# Mus musculus Adprhl1, Inactive ADP-ribosyltransferase ARH2

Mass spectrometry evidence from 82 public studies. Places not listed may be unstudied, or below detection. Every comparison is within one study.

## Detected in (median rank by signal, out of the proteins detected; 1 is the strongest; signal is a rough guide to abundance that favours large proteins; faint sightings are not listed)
- left ventricle  no. 260 of 4700 (6 studies, 210 to 440)
- muscle-tendon junction  no. 290 of 3400 (1 study)
- right ventricle  no. 390 of 4800 (4 studies, 280 to 490)
- heart left ventricle  no. 290 of 2200 (7 studies, 190 to 760)
- heart  no. 380 of 3400 (37 studies, middle half 310 to 530)
- soleus muscle  no. 400 of 3500 (8 studies, middle half 380 to 550)
- right atrium  no. 560 of 5500 (2 studies, 430 to 690)
- heart infarct border zone  no. 420 of 2900 (1 study)
- cardiomyocytes  no. 370 of 1800 (3 studies, 320 to 400)
- left atrium  no. 710 of 5300 (2 studies, 370 to 1100)
- diaphragm  no. 950 of 6100 (1 study)
- tendon  no. 850 of 3600 (1 study)
- cardiac outflow tract  no. 1200 of 6200 (1 study)
- flexor digitorum brevis muscle  no. 700 of 1700 (1 study)
- skeletal muscle  no. 1200 of 3700 (11 studies, middle half 900 to 1900)
- thoracic aorta  no. 1900 of 7900 (1 study)
- tibialis anterior muscle  no. 1100 of 2400 (2 studies, 550 to 1600)
- quadriceps muscle  no. 1700 of 4200 (2 studies, 1500 to 1900)
- gastrocnemius muscle  no. 1600 of 3400 (5 studies, 540 to 2200)
- rectus femoris muscle  no. 1600 of 2700 (1 study)
- extensor digitorum longus muscle  no. 1800 of 3400 (2 studies, 770 to 2900)
- muscle  no. 1900 of 3500 (2 studies)

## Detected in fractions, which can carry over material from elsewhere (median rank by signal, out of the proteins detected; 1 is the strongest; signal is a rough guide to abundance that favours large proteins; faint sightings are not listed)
- heart, membranes  no. 470 of 4900 (1 study)
- heart left ventricle, soluble fraction  no. 460 of 3800 (1 study)
- skeletal muscle, cytosol  no. 390 of 1500 (1 study)
- heart, decellularized extracellular matrix  no. 590 of 2600 (1 study)
- heart, mitochondria  no. 630 of 3000 (1 study)

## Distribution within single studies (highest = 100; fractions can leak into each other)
- left ventricle 100, right ventricle 96, right atrium 48, left atrium 28
- heart 100, skeletal muscle 15

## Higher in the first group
- voluntary wheel running vs sedentary, male mice at ZT4, in biceps femoris muscle of young mice: 1.8× (n=3)
- voluntary wheel running vs sedentary, female mice at ZT4, in biceps femoris muscle of young mice: 1.7× (n=3)
- COX10 knockout vs wild type, in gastrocnemius muscle of adult male mice: 1.7× (n=3)
- Alpk3 W1538X mutant (control AAV9) vs wild type, in hearts of adult C57BL/6J mice: 1.7× (n=5)
- voluntary wheel running vs sedentary, female mice at ZT16, in quadriceps muscle of young mice: 1.9× (n=3)
- cold (5 °C) vs thermoneutral (30 °C), 3 weeks, in subcutaneous white adipose tissue of male C57BL/6J mice: 2.7× (n=5)

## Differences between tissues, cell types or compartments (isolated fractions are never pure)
- left atrium vs left ventricle, in heart tissue of mice: 3.5× lower (n=3)
- right atrium vs right ventricle, in heart tissue of mice: 2× lower (n=3)
- tendon vs muscle-tendon junction, in soleus muscle of mice, dissected into parts: 3.1× lower (n=4)